== KH homology domain-containing protein 1A (Khdc1a), Mus musculus ==

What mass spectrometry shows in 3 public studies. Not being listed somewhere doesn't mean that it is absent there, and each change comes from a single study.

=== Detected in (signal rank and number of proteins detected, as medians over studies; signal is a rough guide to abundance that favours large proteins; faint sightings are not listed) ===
* 2-cell embryo  #1000 of 2200 (1 study)
* oocytes and preimplantation embryos  #1300 of 2600 (1 study)
* 4-cell embryo  #1400 of 2000 (1 study)
* ovary  #5100 of 7900 (1 study)